Title: C4B63_84g160c (Putative paraflagellar rod component) in Trypanosoma cruzi

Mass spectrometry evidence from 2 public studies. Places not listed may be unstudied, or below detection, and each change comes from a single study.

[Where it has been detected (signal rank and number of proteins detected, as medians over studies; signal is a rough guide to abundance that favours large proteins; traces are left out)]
  trypomastigotes: rank 84 of 2300 (1 study)
  cultured cells (Trypanosoma cruzi with Rattus norvegicus): rank 820 of 3100 (1 study)
  cultured cells: rank 990 of 3200 (1 study)

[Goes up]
  metacyclic trypomastigotes vs epimastigotes, in Trypanosoma cruzi Sylvio X10 metacyclic trypomastigotes purified from culture vs Trypanosoma cruzi Sylvio X10 epimastigotes from axenic culture: 3.1x (n=4)
  cell-derived trypomastigotes vs epimastigotes, in Trypanosoma cruzi Sylvio X10 cell culture-derived trypomastigotes from infected H9-C2 cardiomyocyte cultures vs Trypanosoma cruzi Sylvio X10 epimastigotes from axenic culture: 2.4x (n=4)